# Proteins co-purifying with GFP-tagged METTL9 from human HEK293 cells

METTL9 is a seven-beta-strand methyltransferase that adds a methyl group to the N1 (pros) position of histidine, mainly within His-x-His motifs, and accounts for most 1-methylhistidine in human and mouse proteins. GFP-tagged METTL9 was expressed from a doxycycline-inducible construct in HEK293 T-REx Flp-In cells and captured from RIPA lysates with GFP-Trap beads. The comparison is with cells expressing GFP alone, so enriched proteins are candidate partners or substrates of METTL9.

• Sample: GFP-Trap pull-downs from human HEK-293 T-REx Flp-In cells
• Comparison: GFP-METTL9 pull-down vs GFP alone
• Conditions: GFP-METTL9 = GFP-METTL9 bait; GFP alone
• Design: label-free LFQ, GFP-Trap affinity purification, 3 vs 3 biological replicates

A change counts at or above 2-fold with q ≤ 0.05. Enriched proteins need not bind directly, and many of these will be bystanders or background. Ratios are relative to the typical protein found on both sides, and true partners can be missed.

Of 2303 proteins compared, 430 were enriched.

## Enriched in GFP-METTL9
• SLC39A7 [Q92504]: 160×, 3/3 agree, q=1e-05
• MYO1D [O94832]: 100×, 3/3 agree, q=9e-05
• METTL9 [Q9H1A3]: 84×, 3/3 agree, q=1e-07
• MYH10 [P35580]: 76×, 3/3 agree, q=0.0002
• DNAJC11 [Q9NVH1]: 67×, 3/3 agree, q=9e-05
• NUFIP2 [Q7Z417]: 62×, 3/3 agree, q=0.0004
• FLII [Q13045]: 55×, 3/3 agree, q=0.0002
• MDN1 [Q9NU22]: 52×, 3/3 agree, q=9e-06
• ARMC6 [Q6NXE6]: 39×, 3/3 agree, q=0.0005
• CANX [P27824]: 38×, 3/3 agree, q=1e-06
• MYO1B [O43795]: 35×, 3/3 agree, q=0.0001
• UBR4 [Q5T4S7]: 29×, 3/3 agree, q=1e-05
• ATP5PB [P24539]: 26×, 3/3 agree, q=1e-05
• ALDH3A2 [P51648]: 24×, 3/3 agree, q=0.0001
• MYH9 [P35579]: 23×, 3/3 agree, q=0.0006
• AIFM1 [O95831]: 22×, 3/3 agree, q=0.006
• ATP5PF [P18859]: 19×, 3/3 agree, q=1e-05
• MLEC [Q14165]: 19×, 3/3 agree, q=0.0002
• AFG3L2 [Q9Y4W6]: 18×, 3/3 agree, q=0.0002
• RHOT1 [Q8IXI2]: 18×, 3/3 agree, q=0.0001
• NDUFA9 [Q16795]: 17×, 3/3 agree, q=0.0008
• ATP5F1D [P30049]: 17×, 3/3 agree, q=0.0001
• MYL6 [P60660]: 16×, 3/3 agree, q=0.0007
• NDUFS1 [P28331]: 15×, 3/3 agree, q=1e-05
• GK/GK3 [P32189]: 15×, 3/3 agree, q=0.004
• OPA1 [O60313]: 14×, 3/3 agree, q=0.001
• PGP [A6NDG6]: 13×, 3/3 agree, q=6e-05
• SLC25A22 [Q9H936]: 13×, 3/3 agree, q=0.0003
• NDC1 [Q9BTX1]: 13×, 3/3 agree, q=0.0001
• NNT [Q13423]: 12×, 3/3 agree, q=9e-06
• MYL12A/MYL12B [P19105]: 12×, 3/3 agree, q=0.002
• IRAK1 [P51617]: 12×, 3/3 agree, q=0.0001
• ARL6IP5 [O75915]: 12×, 3/3 agree, q=0.0002
• ARHGEF2 [Q92974]: 12×, 3/3 agree, q=0.001
• ACACA [Q13085]: 11×, 3/3 agree, q=0.0007
• NDUFA8 [P51970]: 11×, 3/3 agree, q=0.0003
• DNAJC10 [Q8IXB1]: 10×, 3/3 agree, q=0.0003
• CERS2 [Q96G23]: 10×, 3/3 agree, q=0.0003
• TTK [P33981]: 9.3×, 3/3 agree, q=7e-05
• SLC3A2 [P08195]: 9.3×, 3/3 agree, q=0.001
• SENP3 [Q9H4L4]: 9.2×, 3/3 agree, q=0.0006
• MYO1C [O00159]: 9.2×, 3/3 agree, q=0.03
• ATP6V1H [Q9UI12]: 9.2×, 3/3 agree, q=0.0002
• PKP2 [Q99959]: 9.2×, 3/3 agree, q=0.0007
• NCLN [Q969V3]: 9.1×, 3/3 agree, q=0.0002
• STT3B [Q8TCJ2]: 9×, 3/3 agree, q=0.002
• PUS1 [Q9Y606]: 8.8×, 3/3 agree, q=0.001
• SEC63 [Q9UGP8]: 8.1×, 3/3 agree, q=0.0005
• CLPX [O76031]: 7.9×, 3/3 agree, q=0.002
• SMN1 [Q16637]: 7.8×, 3/3 agree, q=0.004
• POLD1 [P28340]: 7.8×, 3/3 agree, q=0.001
• ATP2B1 [P20020]: 7.8×, 3/3 agree, q=0.0005
• MSI1 [O43347]: 7.8×, 3/3 agree, q=0.0002
• SSBP1 [Q04837]: 7.7×, 3/3 agree, q=0.0002
• RPUSD3 [Q6P087]: 7.6×, 3/3 agree, q=0.006
• SUGP2 [Q8IX01]: 7.2×, 3/3 agree, q=0.0009
• AASS [Q9UDR5]: 7.1×, 3/3 agree, q=0.0003
• MFN2 [O95140]: 7.1×, 3/3 agree, q=0.006
• ATP5ME [P56385]: 7.1×, 3/3 agree, q=0.0007
• TRNT1 [Q96Q11]: 6.9×, 3/3 agree, q=0.0004
• SNX2 [O60749]: 6.8×, 3/3 agree, q=0.005
• RABL3 [Q5HYI8]: 6.8×, 3/3 agree, q=0.001
• STAT1 [P42224]: 6.6×, 3/3 agree, q=0.003
• TUBGCP2 [Q9BSJ2]: 6.5×, 3/3 agree, q=0.007
• APMAP [Q9HDC9]: 6.3×, 2/2 agree, q=0.002
• PELO [Q9BRX2]: 6.3×, 3/3 agree, q=0.0002
• HAGH [Q16775]: 6.1×, 3/3 agree, q=0.001
• TMOD3 [Q9NYL9]: 6×, 3/3 agree, q=0.01
• ELOVL1 [Q9BW60]: 5.9×, 3/3 agree, q=8e-05
• DPM1 [O60762]: 5.8×, 3/3 agree, q=0.0001
• PHF8 [Q9UPP1]: 5.8×, 3/3 agree, q=0.005
• DIMT1 [Q9UNQ2]: 5.7×, 3/3 agree, q=0.0002
• DYNC1LI1 [Q9Y6G9]: 5.7×, 3/3 agree, q=0.006
• ELAC2 [Q9BQ52]: 5.7×, 3/3 agree, q=0.0006
• PRPF6 [O94906]: 5.7×, 3/3 agree, q=0.0003
• MSH3 [P20585]: 5.6×, 3/3 agree, q=0.02
• HYOU1 [Q9Y4L1]: 5.6×, 3/3 agree, q=0.004
• FAM120A [Q9NZB2]: 5.5×, 3/3 agree, q=0.0004
• RAB13 [P51153]: 5.5×, 3/3 agree, q=0.02
• ATXN2L [Q8WWM7]: 5.4×, 3/3 agree, q=0.0002
• ABCD3 [P28288]: 5.2×, 3/3 agree, q=0.0005
• STX7 [O15400]: 5.2×, 3/3 agree, q=0.0004
• KIF22 [Q14807]: 5.2×, 3/3 agree, q=0.0001
• ATP5F1B [P06576]: 5.1×, 3/3 agree, q=0.0002
• SCO2 [O43819]: 5×, 3/3 agree, q=0.006
• CLK3 [P49761]: 5×, 3/3 agree, q=0.002
• NUP205 [Q92621]: 5×, 3/3 agree, q=0.0002
• PPM1F [P49593]: 4.9×, 3/3 agree, q=0.001
• TECR [Q9NZ01]: 4.9×, 3/3 agree, q=1e-05
• COX4I1 [P13073]: 4.9×, 3/3 agree, q=0.0007
• CPSF3 [Q9UKF6]: 4.9×, 3/3 agree, q=0.009
• SSR3 [Q9UNL2]: 4.8×, 3/3 agree, q=0.02
• SLC16A1 [P53985]: 4.8×, 3/3 agree, q=0.0006
• LPCAT1 [Q8NF37]: 4.8×, 3/3 agree, q=0.001
• DCTN1 [Q14203]: 4.8×, 3/3 agree, q=0.0006
• LBR [Q14739]: 4.8×, 3/3 agree, q=0.0001
• NUP93 [Q8N1F7]: 4.7×, 3/3 agree, q=0.0001
• NSDHL [Q15738]: 4.7×, 3/3 agree, q=0.0006
• TMEM209 [Q96SK2]: 4.7×, 3/3 agree, q=0.001
• ATP5F1A [P25705]: 4.7×, 3/3 agree, q=1e-05
• SMC2 [O95347]: 4.7×, 3/3 agree, q=0.0005
• EXOC4 [Q96A65]: 4.6×, 3/3 agree, q=0.02
• COPG2 [Q9UBF2]: 4.5×, 3/3 agree, q=0.0006
• MTCH1 [Q9NZJ7]: 4.5×, 3/3 agree, q=0.0003
• UQCRB [P14927]: 4.4×, 3/3 agree, q=0.0005
• ATOX1 [O00244]: 4.4×, 3/3 agree, q=0.0009
• MAP2K3 [P46734]: 4.3×, 3/3 agree, q=0.008
• ABCF2 [Q9UG63]: 4.3×, 3/3 agree, q=0.0003
• TPM2 [P07951]: 4.3×, 3/3 agree, q=0.003
• NSF [P46459]: 4.3×, 3/3 agree, q=0.0002
• ATP13A1 [Q9HD20]: 4.3×, 3/3 agree, q=0.005
• GAPVD1 [Q14C86]: 4.2×, 3/3 agree, q=0.0002
• STT3A [P46977]: 4.2×, 3/3 agree, q=0.002
• MYO19 [Q96H55]: 4.1×, 3/3 agree, q=0.0007
• ARF5 [P84085]: 4.1×, 3/3 agree, q=0.006
• SACM1L [Q9NTJ5]: 4×, 3/3 agree, q=0.01
• SDF2L1 [Q9HCN8]: 4×, 3/3 agree, q=0.001
• RPS29 [P62273]: 4×, 3/3 agree, q=0.0002
• MYO6 [Q9UM54]: 4×, 3/3 agree, q=0.002
• RPRD1A [Q96P16]: 4×, 3/3 agree, q=0.0009
• CDK2 [P24941]: 3.9×, 3/3 agree, q=0.0002
• SF1 [Q15637]: 3.8×, 3/3 agree, q=0.0005
• TUBB3 [Q13509]: 3.8×, 3/3 agree, q=0.004
• HSPA5 [P11021]: 3.8×, 3/3 agree, q=6e-05
• TPM3 [P06753]: 3.7×, 3/3 agree, q=0.004
• SCO1 [O75880]: 3.7×, 3/3 agree, q=0.0003
• IQGAP1 [P46940]: 3.7×, 3/3 agree, q=0.0001
• PKN1 [Q16512]: 3.6×, 3/3 agree, q=0.002
• TM9SF3 [Q9HD45]: 3.6×, 3/3 agree, q=0.002
• TPM4 [P67936]: 3.6×, 3/3 agree, q=0.009
• KIF2A [O00139]: 3.5×, 3/3 agree, q=0.001
• COPB2 [P35606]: 3.5×, 3/3 agree, q=0.0007
• COX5B [P10606]: 3.5×, 3/3 agree, q=0.01
• AP3D1 [O14617]: 3.5×, 3/3 agree, q=0.001
• SLC25A11 [Q02978]: 3.5×, 3/3 agree, q=0.0001
• LARP4 [Q71RC2]: 3.4×, 3/3 agree, q=0.01
• ARL2 [P36404]: 3.4×, 3/3 agree, q=0.007
• AP3M1 [Q9Y2T2]: 3.4×, 3/3 agree, q=0.04
• DDOST [P39656]: 3.4×, 3/3 agree, q=0.0001
• NDUFS8 [O00217]: 3.4×, 3/3 agree, q=0.0006
• SLC38A2 [Q96QD8]: 3.4×, 3/3 agree, q=0.002
• ALG5 [Q9Y673]: 3.4×, 3/3 agree, q=0.0005
• GANAB [Q14697]: 3.4×, 3/3 agree, q=0.02
• SLC25A1 [P53007]: 3.4×, 3/3 agree, q=0.0001
• ECPAS [Q5VYK3]: 3.4×, 3/3 agree, q=0.0004
• SEC61A1 [P61619]: 3.4×, 3/3 agree, q=0.0004
• AURKB [Q96GD4]: 3.4×, 3/3 agree, q=0.0007
• DHCR7 [Q9UBM7]: 3.3×, 3/3 agree, q=0.0006
• RPAP1 [Q9BWH6]: 3.3×, 3/3 agree, q=0.001
• LMF2 [Q9BU23]: 3.3×, 3/3 agree, q=0.004
• ATP5F1C [P36542]: 3.3×, 3/3 agree, q=0.0004
• GOPC [Q9HD26]: 3.3×, 3/3 agree, q=0.0006
• SKIC3 [Q6PGP7]: 3.3×, 3/3 agree, q=0.001
• MRPS12 [O15235]: 3.2×, 3/3 agree, q=0.005
• ERLIN2 [O94905]: 3.2×, 3/3 agree, q=0.0007
• SLC25A4 [P12235]: 3.2×, 3/3 agree, q=0.0006
• ACOT9 [Q9Y305]: 3.2×, 3/3 agree, q=0.01
• NDUFA5 [Q16718]: 3.2×, 3/3 agree, q=0.001
• ALDH18A1 [P54886]: 3.2×, 3/3 agree, q=0.0002
• TMEM109 [Q9BVC6]: 3.1×, 3/3 agree, q=0.0004
• SFXN1 [Q9H9B4]: 3.1×, 3/3 agree, q=0.0005
• IRS4 [O14654]: 3.1×, 3/3 agree, q=6e-05
• ARAF [P10398]: 3.1×, 3/3 agree, q=0.02
• ATAD3B [Q5T9A4]: 3.1×, 3/3 agree, q=0.001
• TUBGCP3 [Q96CW5]: 3.1×, 3/3 agree, q=0.005
• GNL1 [P36915]: 3.1×, 3/3 agree, q=0.01
• PCK2 [Q16822]: 3.1×, 3/3 agree, q=0.002
• COQ8A [Q8NI60]: 3.1×, 3/3 agree, q=0.0003
• CTNND1 [O60716]: 3.1×, 3/3 agree, q=0.002
• RAC3 [P60763]: 3×, 3/3 agree, q=0.0005
• ATP2A2 [P16615]: 3×, 3/3 agree, q=0.0001
• MYBBP1A [Q9BQG0]: 3×, 3/3 agree, q=0.0004
• TNPO3 [Q9Y5L0]: 3×, 3/3 agree, q=0.002
• UBE2G2 [P60604]: 3×, 3/3 agree, q=0.001
• PATL1 [Q86TB9]: 3×, 3/3 agree, q=0.008
• SLC1A5 [Q15758]: 3×, 3/3 agree, q=0.0004
• RHOT2 [Q8IXI1]: 3×, 3/3 agree, q=0.001
• PHB2 [Q99623]: 2.9×, 3/3 agree, q=0.0001
• TMED9 [Q9BVK6]: 2.9×, 3/3 agree, q=0.02
• IDH3B [O43837]: 2.9×, 3/3 agree, q=0.0001
• ATAD3A [Q9NVI7]: 2.9×, 3/3 agree, q=6e-05
• AP3B1 [O00203]: 2.9×, 3/3 agree, q=0.0008
• TIMM50 [Q3ZCQ8]: 2.9×, 3/3 agree, q=0.0005
• PRKCSH [P14314]: 2.9×, 3/3 agree, q=0.01
• PRPF31 [Q8WWY3]: 2.9×, 3/3 agree, q=0.01
• NDUFA10 [O95299]: 2.9×, 3/3 agree, q=0.002
• DNAJA1 [P31689]: 2.8×, 3/3 agree, q=0.006
• RPS27 [P42677]: 2.8×, 3/3 agree, q=0.0001
• RAB1A [P62820]: 2.8×, 3/3 agree, q=0.002
• IMMT [Q16891]: 2.8×, 3/3 agree, q=0.0001
• NUP85 [Q9BW27]: 2.8×, 3/3 agree, q=0.002
• DNAJA2 [O60884]: 2.8×, 3/3 agree, q=0.0004
• SRPRA [P08240]: 2.8×, 3/3 agree, q=0.0005
• PHB1 [P35232]: 2.7×, 3/3 agree, q=0.0001
• ARCN1 [P48444]: 2.7×, 3/3 agree, q=0.0003
• PCID2 [Q5JVF3]: 2.7×, 3/3 agree, q=0.0005
• ZNF512 [Q96ME7]: 2.7×, 3/3 agree, q=0.04
• TOMM22 [Q9NS69]: 2.7×, 3/3 agree, q=0.0006
• CAND1 [Q86VP6]: 2.7×, 3/3 agree, q=0.0002
• NUP153 [P49790]: 2.7×, 3/3 agree, q=0.003
• RPS10 [P46783]: 2.6×, 3/3 agree, q=0.01
• INF2 [Q27J81]: 2.6×, 3/3 agree, q=0.01
• SMC4 [Q9NTJ3]: 2.6×, 3/3 agree, q=0.0002
• ATP5PO [P48047]: 2.6×, 3/3 agree, q=0.0002
• RPS2 [P15880]: 2.6×, 3/3 agree, q=0.0001
• NDUFS2 [O75306]: 2.6×, 3/3 agree, q=0.0009
• TIMM23/TIMM23B [O14925]: 2.6×, 3/3 agree, q=0.05
• PRAF2 [O60831]: 2.6×, 3/3 agree, q=0.02
• NDUFA13 [Q9P0J0]: 2.6×, 3/3 agree, q=0.002
• TRABD [Q9H4I3]: 2.5×, 3/3 agree, q=0.0005
• RPS7 [P62081]: 2.5×, 3/3 agree, q=0.0003
• MARCKS [P29966]: 2.5×, 3/3 agree, q=0.004
• RAB5A [P20339]: 2.5×, 3/3 agree, q=0.01
• CKAP4 [Q07065]: 2.5×, 3/3 agree, q=0.0004
• MTA1 [Q13330]: 2.5×, 3/3 agree, q=0.006
• GAK [O14976]: 2.5×, 3/3 agree, q=0.01
• GTF2I [P78347]: 2.5×, 3/3 agree, q=0.003
• ARID1A [O14497]: 2.5×, 3/3 agree, q=0.007
• DDX23 [Q9BUQ8]: 2.4×, 3/3 agree, q=0.03
• UNK [Q9C0B0]: 2.4×, 3/3 agree, q=0.004
• COX5A [P20674]: 2.4×, 3/3 agree, q=0.001
• TBCD [Q9BTW9]: 2.4×, 3/3 agree, q=0.006
• PMPCA [Q10713]: 2.4×, 3/3 agree, q=0.04
• MRPL21 [Q7Z2W9]: 2.4×, 3/3 agree, q=0.008
• USP24 [Q9UPU5]: 2.4×, 3/3 agree, q=0.008
• DHFR [P00374]: 2.4×, 3/3 agree, q=0.009
• IPO11 [Q9UI26]: 2.3×, 3/3 agree, q=0.0009
• RPS6 [P62753]: 2.3×, 3/3 agree, q=0.0001
• FKBP11 [Q9NYL4]: 2.3×, 3/3 agree, q=0.002
• LRRC40 [Q9H9A6]: 2.3×, 3/3 agree, q=0.0007
• UNC45A [Q9H3U1]: 2.3×, 3/3 agree, q=0.003
• USP9X [Q93008]: 2.3×, 3/3 agree, q=0.009
• SCFD1 [Q8WVM8]: 2.3×, 3/3 agree, q=0.02
• PYGB [P11216]: 2.3×, 3/3 agree, q=0.003
• ATP5MG [O75964]: 2.3×, 3/3 agree, q=0.0006
• RPL23 [P62829]: 2.3×, 3/3 agree, q=0.0001
• LLGL1 [Q15334]: 2.3×, 3/3 agree, q=0.003
• RPL28 [P46779]: 2.3×, 3/3 agree, q=0.001
• CNBP [P62633]: 2.3×, 3/3 agree, q=0.0003
• RPL10 [P27635]: 2.3×, 3/3 agree, q=6e-05
• DPYSL4 [O14531]: 2.3×, 3/3 agree, q=0.005
• SLC25A6 [P12236]: 2.3×, 3/3 agree, q=0.0001
• DDX31 [Q9H8H2]: 2.3×, 3/3 agree, q=0.03
• CRMP1 [Q14194]: 2.3×, 3/3 agree, q=0.01
• KIF4A [O95239]: 2.3×, 3/3 agree, q=0.03
• MRPL23 [Q16540]: 2.3×, 3/3 agree, q=0.03
• YARS1 [P54577]: 2.3×, 3/3 agree, q=0.0002
• CHCHD3 [Q9NX63]: 2.3×, 3/3 agree, q=0.001
• RPL39P5/RPL39 [Q59GN2]: 2.3×, 3/3 agree, q=0.008
• NCAPD3 [P42695]: 2.3×, 3/3 agree, q=0.004
• RANBP2 [P49792]: 2.3×, 3/3 agree, q=0.0003
• RHOC [P08134]: 2.3×, 3/3 agree, q=0.005
• PSMD7 [P51665]: 2.2×, 3/3 agree, q=0.04
• SAMM50 [Q9Y512]: 2.2×, 3/3 agree, q=0.02
• RPN2 [P04844]: 2.2×, 3/3 agree, q=0.0006
• PLIN3 [O60664]: 2.2×, 3/3 agree, q=0.01
• GRWD1 [Q9BQ67]: 2.2×, 3/3 agree, q=0.002
• DDX19A/DDX19B [Q9NUU7]: 2.2×, 3/3 agree, q=0.002
• SEC16A [O15027]: 2.2×, 3/3 agree, q=0.0009
• TUBB6 [Q9BUF5]: 2.2×, 3/3 agree, q=0.0005
• BOLA1 [Q9Y3E2]: 2.2×, 3/3 agree, q=0.01
• AK1 [P00568]: 2.2×, 3/3 agree, q=0.006
• ATP5PD [O75947]: 2.2×, 3/3 agree, q=0.0002
• SKIC2 [Q15477]: 2.2×, 3/3 agree, q=0.007
• RPS11 [P62280]: 2.2×, 3/3 agree, q=0.0001
• RBM15 [Q96T37]: 2.2×, 3/3 agree, q=0.001
• RPS9 [P46781]: 2.2×, 3/3 agree, q=0.0003
• RAN [P62826]: 2.2×, 3/3 agree, q=0.0007
• AURKA [O14965]: 2.1×, 3/3 agree, q=0.008
• VAT1 [Q99536]: 2.1×, 3/3 agree, q=0.02
• PIGS [Q96S52]: 2.1×, 3/3 agree, q=0.03
• POLA1 [P09884]: 2.1×, 3/3 agree, q=0.03
• DPY30 [Q9C005]: 2.1×, 3/3 agree, q=0.003
• RPL13A [P40429]: 2.1×, 3/3 agree, q=0.007
• PDLIM5 [Q96HC4]: 2.1×, 3/3 agree, q=0.02
• ATAD1 [Q8NBU5]: 2.1×, 3/3 agree, q=0.0007
• SLC25A13 [Q9UJS0]: 2.1×, 3/3 agree, q=0.0005
• RHOG [P84095]: 2.1×, 3/3 agree, q=0.01
• TMEM33 [P57088]: 2.1×, 3/3 agree, q=0.03
• COPG1 [Q9Y678]: 2.1×, 3/3 agree, q=0.002
• SLC25A5 [P05141]: 2.1×, 3/3 agree, q=0.0002
• RBM25 [P49756]: 2.1×, 3/3 agree, q=0.005
• CIAO2B [Q9Y3D0]: 2.1×, 3/3 agree, q=0.001
• TMT1A [Q9H8H3]: 2×, 3/3 agree, q=0.003
• RPS3 [P23396]: 2×, 3/3 agree, q=0.0005
• RTRAF [Q9Y224]: 2×, 3/3 agree, q=0.002
• RPS23 [P62266]: 2×, 3/3 agree, q=0.001
• GALK1 [P51570]: 2×, 3/3 agree, q=0.0002
• CDK1 [P06493]: 2×, 3/3 agree, q=0.0005
• PUM1 [Q14671]: 2×, 3/3 agree, q=0.02
• DLD [P09622]: 2×, 3/3 agree, q=0.0003
• FANCI [Q9NVI1]: 2×, 3/3 agree, q=0.002
• POLRMT [O00411]: 2×, 3/3 agree, q=0.003
• POLR3A [O14802]: 2×, 3/3 agree, q=0.05
• TUBB4A [P04350]: 2×, 3/3 agree, q=0.005
• DNAJC19 [Q96DA6]: 2×, 3/3 agree, q=0.02

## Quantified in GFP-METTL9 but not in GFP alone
• NGLY1 [Q96IV0]: 3/3 replicates
• MYH14 [Q7Z406]: 3/3 replicates
• MYO5A [Q9Y4I1]: 3/3 replicates
• MYO18A [Q92614]: 3/3 replicates
• TPM1 [P09493]: 3/3 replicates
• CLGN [O14967]: 3/3 replicates
• RAVER1 [Q8IY67]: 3/3 replicates
• REEP5 [Q00765]: 3/3 replicates
• INTS7 [Q9NVH2]: 3/3 replicates
• MYL6B [P14649]: 3/3 replicates
• RAI14 [Q9P0K7]: 3/3 replicates
• Uncharacterized protein (K7EQG2): 3/3 replicates
• SALL2 [Q9Y467]: 3/3 replicates
• GSN [P06396]: 3/3 replicates
• PTPN23 [Q9H3S7]: 3/3 replicates
• SLC30A7 [Q8NEW0]: 3/3 replicates
• SLC39A10 [Q9ULF5]: 3/3 replicates
• EIF4G2 [P78344]: 3/3 replicates
• SEL1L [Q9UBV2]: 3/3 replicates
• JAGN1 [Q8N5M9]: 3/3 replicates
• SARM1 [Q6SZW1]: 3/3 replicates
• SLC39A6 [Q13433]: 3/3 replicates
• HACD2 [Q6Y1H2]: 3/3 replicates
• TFRC [P02786]: 3/3 replicates
• ERLEC1 [Q96DZ1]: 3/3 replicates
• HIP1R [O75146]: 3/3 replicates
• MYO5B [Q9ULV0]: 3/3 replicates
• ZSWIM8 [A7E2V4]: 3/3 replicates
• ATP5IF1 [Q9UII2]: 3/3 replicates
• RTN4 [Q9NQC3]: 3/3 replicates
• OS9 [Q13438]: 3/3 replicates
• SUN2 [Q9UH99]: 3/3 replicates
• TMTC3 [Q6ZXV5]: 3/3 replicates
• ABCB10 [Q9NRK6]: 3/3 replicates
• MAGT1 [Q9H0U3]: 3/3 replicates
• UQCRQ [O14949]: 3/3 replicates
• SFXN4 [Q6P4A7]: 3/3 replicates
• DNAJB11 [Q9UBS4]: 3/3 replicates
• CDKN2AIP [Q9NXV6]: 3/3 replicates
• SFXN2 [Q96NB2]: 3/3 replicates
• ATG9A [Q7Z3C6]: 3/3 replicates
• PLK1 [P53350]: 3/3 replicates
• DHX37 [Q8IY37]: 3/3 replicates
• SOAT1 [P35610]: 3/3 replicates
• UBAC2 [Q8NBM4]: 3/3 replicates
• SLC27A4 [Q6P1M0]: 3/3 replicates
• ERLIN1 [O75477]: 3/3 replicates
• NXF1 [Q9UBU9]: 3/3 replicates
• SLC12A2 [P55011]: 3/3 replicates
• VAMP3 [Q15836]: 3/3 replicates
• PRKACA [P17612]: 3/3 replicates
• SLC2A1 [P11166]: 3/3 replicates
• CTPS2 [Q9NRF8]: 3/3 replicates
• MAD2L1 [Q13257]: 3/3 replicates
• DHRS7B [Q6IAN0]: 3/3 replicates
• NDUFS3 [O75489]: 3/3 replicates
• RB1 [P06400]: 3/3 replicates
• LONRF2 [Q1L5Z9]: 3/3 replicates
• NAT14 [Q8WUY8]: 3/3 replicates
• ZMYM4 [Q5VZL5]: 3/3 replicates
• SLC7A5 [Q01650]: 3/3 replicates
• COA1 [Q9GZY4]: 3/3 replicates
• FAM3C [Q92520]: 3/3 replicates
• CLN6 [Q9NWW5]: 3/3 replicates
• CERS1 [P27544]: 3/3 replicates
• IRS2 [Q9Y4H2]: 3/3 replicates
• SLC27A3 [Q5K4L6]: 3/3 replicates
• MCU [Q8NE86]: 3/3 replicates
• GRAMD1A [Q96CP6]: 3/3 replicates
• DERL1 [Q9BUN8]: 3/3 replicates
• TTF2 [Q9UNY4]: 3/3 replicates
• AFG2B [Q9BVQ7]: 3/3 replicates
• TBC1D5 [Q92609]: 3/3 replicates
• RAB3GAP1 [Q15042]: 3/3 replicates
• CLU [P10909]: 3/3 replicates
• ACADVL [P49748]: 3/3 replicates
• AKT2 [P31751]: 3/3 replicates
• ZNF146 [Q15072]: 3/3 replicates
• EHD1 [Q9H4M9]: 3/3 replicates
• ORC3 [Q9UBD5]: 3/3 replicates
• IQSEC1/IQSEC2 [Q6DN90]: 3/3 replicates
• KTI12 [Q96EK9]: 3/3 replicates
• COA3 [Q9Y2R0]: 3/3 replicates
• CARMIL1 [Q5VZK9]: 3/3 replicates
• UTRN [P46939]: 3/3 replicates
• COX6C [P09669]: 3/3 replicates
• NOMO2/NOMO1/NOMO3 [Q5JPE7]: 3/3 replicates
• SMPD4 [Q9NXE4]: 3/3 replicates
• NDUFB4 [O95168]: 3/3 replicates
• POM121C [A8CG34]: 3/3 replicates
• MICU1 [Q9BPX6]: 3/3 replicates
• SCIN [Q9Y6U3]: 3/3 replicates
• OSBPL8 [Q9BZF1]: 3/3 replicates
• N4BP2 [Q86UW6]: 3/3 replicates
• UFL1 [O94874]: 3/3 replicates
• EHD4 [Q9H223]: 3/3 replicates
• LCLAT1 [Q6UWP7]: 3/3 replicates
• RNF213 [Q63HN8]: 3/3 replicates
• ARF4 [P18085]: 3/3 replicates
• TUBE1 [Q9UJT0]: 3/3 replicates
• VPS33B [Q9H267]: 3/3 replicates
• CRTAP [O75718]: 3/3 replicates
• TEX10 [Q9NXF1]: 3/3 replicates
• B3GAT3 [O94766]: 3/3 replicates
• USP33 [Q8TEY7]: 3/3 replicates
• NDUFAF1 [Q9Y375]: 3/3 replicates
• ABHD12 [Q8N2K0]: 3/3 replicates
• WAPL [Q7Z5K2]: 3/3 replicates
• PKN2 [Q16513]: 3/3 replicates
• TBC1D9B [Q66K14]: 3/3 replicates
• ACAD10 [Q6JQN1]: 3/3 replicates
• SLC25A21 [Q9BQT8]: 3/3 replicates
• LRRC41 [Q15345]: 3/3 replicates
• HLTF [Q14527]: 3/3 replicates
• GPR89B/GPR89A [P0CG08]: 3/3 replicates
• VARS2 [Q5ST30]: 3/3 replicates
• FASTKD5 [Q7L8L6]: 3/3 replicates
• RPTOR [Q8N122]: 3/3 replicates
• PTPN2 [P17706]: 3/3 replicates
• GALNT2 [Q10471]: 3/3 replicates
• KIF20A [O95235]: 3/3 replicates
• KIAA1671 [Q9BY89]: 3/3 replicates
• USP19 [O94966]: 3/3 replicates
• TOMM5 [Q8N4H5]: 3/3 replicates
• NDUFAF2 [Q8N183]: 3/3 replicates
• SLC30A1 [Q9Y6M5]: 3/3 replicates
• LENG8 [Q96PV6]: 3/3 replicates
• PRKAA2 [P54646]: 3/3 replicates
• CLASP2 [O75122]: 3/3 replicates
• YTHDF1 [Q9BYJ9]: 3/3 replicates
• B4GAT1 [O43505]: 3/3 replicates
• ECSIT [Q9BQ95]: 3/3 replicates
• GRB10 [Q13322]: 3/3 replicates
• SRBD1 [Q8N5C6]: 3/3 replicates

The zinc transporter SLC39A7 and ARMC6 rank near the top, and both carry His-x-His motifs that are methylated in cells, so they may have been captured as enzyme–substrate complexes. Many other enriched proteins are endoplasmic reticulum or mitochondrial inner-membrane components, such as calnexin, malectin, ATP synthase stalk subunits and complex I subunits NDUFA9 and NDUFS1. Non-muscle myosins (MYH9, MYH10, MYO1B, MYO1D) are also strongly enriched, but cytoskeletal myosins often bind affinity beads nonspecifically, so they are weaker evidence of a real interaction.